# PE O-16:1_20:5

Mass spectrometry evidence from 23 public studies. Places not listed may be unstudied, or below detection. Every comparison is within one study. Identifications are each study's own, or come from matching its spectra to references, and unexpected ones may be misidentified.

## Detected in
- blood plasma (Homo sapiens) | 3 studies
- MIA PaCa-2 cells (Homo sapiens) | 2 studies
- skeletal muscle (Danio rerio) | 1 study
- whole body (Haemonchus contortus) | 1 study
- K562 cells (Homo sapiens) | 1 study
- tongue (Homo sapiens) | 1 study
- breast milk (Homo sapiens) | 1 study
- A375 cells (Homo sapiens) | 1 study
- A549 cells (Homo sapiens) | 1 study
- A549 cells (Homo sapiens with Rickettsia parkeri) | 1 study
- PANC-1 cells (Homo sapiens) | 1 study
- blood (Homo sapiens) | 1 study
- RCC4 cells (Homo sapiens) | 1 study
- MCF10A cells (Homo sapiens) | 1 study
- C2C12 cells (Mus musculus) | 1 study
- adrenal gland (Mus musculus) | 1 study
- brain (Mus musculus) | 1 study
- brown adipose tissue (Mus musculus) | 1 study
- ear skin (Mus musculus) | 1 study
- eye (Mus musculus) | 1 study
- kidney (Mus musculus) | 1 study
- liver (Mus musculus) | 1 study
- skeletal muscle (Mus musculus) | 1 study
- small intestine (Mus musculus) | 1 study
- testis (Mus musculus) | 1 study
- white adipose tissue (Mus musculus) | 1 study
- retina (Mus musculus) | 1 study
- lung airways (Mus musculus) | 1 study
- lung (Mus musculus) | 1 study
- lung (Mus musculus with Mycobacterium tuberculosis) | 1 study
- adipose tissue (Mus musculus) | 1 study
- CD8+ T cells (Mus musculus) | 1 study
- bone marrow-derived macrophages (Mus musculus) | 1 study
- optic chiasm (Xenopus laevis) | 1 study
- optic tectum (Xenopus laevis) | 1 study

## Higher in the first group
- ranolazine vs no ranolazine, in vemurafenib-resistant cells [human A375 melanoma cells]: 3.7-fold (n=4)
- LPS plus IFNγ vs untreated [bone marrow-derived macrophages from mice]: 1.9-fold (n=4)
- Fads2 knockout vs wild type [brain of 8-10 week old male C57BL/6J mice]: 5-fold (n=3)
- Fads2 knockout vs wild type [brown adipose tissue of 8-10 week old male C57BL/6J mice]: 2.4-fold (n=3)
- Fads2 knockout vs wild type [ear skin of 8-10 week old male C57BL/6J mice]: 3-fold (n=3)
- Fads2 knockout vs wild type [eye of 8-10 week old male C57BL/6J mice]: 3.7-fold (n=3)
- Fads2 knockout vs wild type [kidney of 8-10 week old male C57BL/6J mice]: 4.3-fold (n=3)
- Fads2 knockout vs wild type [liver of 8-10 week old male C57BL/6J mice]: 3.2-fold (n=3)
- omega-6/omega-3 ratio 1:2 vs 1:1 supplementation, in PIK3CA H1047R/+ cells [human MCF-10A mammary epithelial cells]: 1.6-fold (n=5)
- Fads2 knockout vs wild type [skeletal muscle of 8-10 week old male C57BL/6J mice]: 3.4-fold (n=3)
- Fads2 knockout vs wild type [white adipose tissue of 8-10 week old male C57BL/6J mice]: 2.2-fold (n=3)

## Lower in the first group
- vemurafenib-resistant vs parental [human A375 melanoma cells]: 3-fold (n=4)
- omega-6/omega-3 ratio 10:1 vs 1:1 supplementation, in wild-type cells [human MCF-10A mammary epithelial cells]: 8.1-fold (n=5)
- omega-6/omega-3 ratio 10:1 vs 1:1 supplementation, in PIK3CA H1047R/+ cells [human MCF-10A mammary epithelial cells]: 24-fold (n=5)
- gemcitabine-resistant vs control [human MiaPaCa2 pancreatic cancer cells]: 1.9-fold (n=3)